# P5cr-2 (Pyrroline-5-carboxylate reductase), Drosophila melanogaster [Q9VEJ3]

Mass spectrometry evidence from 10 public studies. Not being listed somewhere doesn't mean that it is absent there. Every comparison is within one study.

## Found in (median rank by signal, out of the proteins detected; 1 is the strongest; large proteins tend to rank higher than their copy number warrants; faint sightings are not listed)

head — #880 of 5300 (3 studies, 600 to 1400)
midgut — #1000 of 2400 (1 study)
flight muscle — #1100 of 2200 (1 study)
prepupa — #3100 of 6900 (1 study)
larva — #2700 of 5100 (2 studies, 2200 to 3100)
testis — #3400 of 5700 (1 study)

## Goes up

fat body of third instar Drosophila melanogaster larvae; POLγ exonuclease-deficient mtDNA mutator vs tamas wild-type control: 1.7-fold (n=4)
dissected guts of adult male Drosophila melanogaster; P. entomophila infection (6 h) vs uninfected: 1.7-fold (n=5)
dissected guts of adult male Drosophila melanogaster; P. entomophila infection (16 h) vs uninfected: 2.4-fold (n=5)
dissected guts of adult female Drosophila melanogaster; P. entomophila infection (16 h) vs uninfected: 1.9-fold (n=5)
whole third instar Drosophila melanogaster larvae; POLγ exonuclease-deficient mtDNA mutator vs tamas wild-type control: 1.7-fold (n=4)

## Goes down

whole Drosophila melanogaster flies; germ-free vs conventionally reared: 4.1-fold (n=3)